**Idh3a (Probable isocitrate dehydrogenase [NAD] subunit alpha, mitochondrial), Drosophila melanogaster**

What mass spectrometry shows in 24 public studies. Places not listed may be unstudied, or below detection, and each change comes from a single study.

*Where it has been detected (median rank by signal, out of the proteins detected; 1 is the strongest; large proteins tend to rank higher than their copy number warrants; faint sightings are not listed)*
* flight muscle; no. 18 of 2200 (1 study)
* whole body; no. 44 of 2500 (4 studies, 29 to 52)
* head; no. 65 of 4600 (4 studies, 33 to 67)
* larva; no. 140 of 5100 (2 studies, 110 to 170)
* prepupa; no. 180 of 6900 (1 study)
* trachea; no. 120 of 700 (1 study)
* midgut; no. 170 of 1400 (3 studies, 120 to 190)
* female reproductive tract; no. 190 of 1700 (1 study)
* embryo; no. 190 of 1600 (1 study)
* S2R+ cells; no. 360 of 4200 (1 study)
* male accessory gland; no. 300 of 1500 (1 study)
* S2 cells; no. 290 of 1400 (1 study)
* S2 cells (Drosophila melanogaster with Cricket paralysis virus); no. 300 of 1400 (1 study)
* testis; no. 640 of 5700 (1 study)

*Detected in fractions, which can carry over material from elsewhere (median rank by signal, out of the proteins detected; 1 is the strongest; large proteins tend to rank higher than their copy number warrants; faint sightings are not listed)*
* brain, mitochondria; no. 21 of 2000 (1 study)
* L2-4 cells, membranes; no. 240 of 3900 (1 study)
* L2-4 cells, soluble nuclear extract; no. 330 of 3800 (1 study)
* L2-4 cells, final pellet; no. 360 of 3300 (1 study)
* S2 cells, lipid droplets; no. 460 of 4100 (1 study)
* L2-4 cells, chromatin; no. 700 of 3400 (1 study)
* L2-4 cells, cytoplasm; no. 690 of 3300 (1 study)

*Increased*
* P. entomophila infection (6 h) vs uninfected — dissected guts of adult male Drosophila melanogaster — 1.8x (n=5)
* P. entomophila infection (16 h) vs uninfected — dissected guts of adult male Drosophila melanogaster — 2.3x (n=5)
* P. entomophila infection (16 h) vs uninfected — dissected guts of adult female Drosophila melanogaster — 2.1x (n=5)

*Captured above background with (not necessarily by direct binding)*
* Golgi Mgat2-TurboID vs cytosolic V5-TurboID labeling — NeutrAvidin pull-downs of biotinylated proteins from fat body of Drosophila melanogaster larvae 6 h after wing imaginal disc ablation — 2.1x (n=3)
* ER BirA*G3-ER vs cytosolic V5-TurboID labeling — NeutrAvidin pull-downs of biotinylated proteins from fat body of Drosophila melanogaster larvae 6 h after wing imaginal disc ablation — 2.2x (n=3)
* Golgi Mgat2-TurboID vs cytosolic V5-TurboID labeling — NeutrAvidin pull-downs of biotinylated proteins from fat body of Drosophila melanogaster larvae 0 h after wing imaginal disc ablation — 2.2x (n=3)
* ER BirA*G3-ER vs cytosolic V5-TurboID labeling — NeutrAvidin pull-downs of biotinylated proteins from fat body of Drosophila melanogaster larvae 0 h after wing imaginal disc ablation — 2.6x (n=3)
* Shu-FLAG pull-down vs luciferase-FLAG pull-down — anti-FLAG pull-downs from Drosophila melanogaster OSCs expressing Shu-FLAG vs anti-FLAG pull-downs from Drosophila melanogaster OSCs expressing luciferase-FLAG — 2.4x (n=3)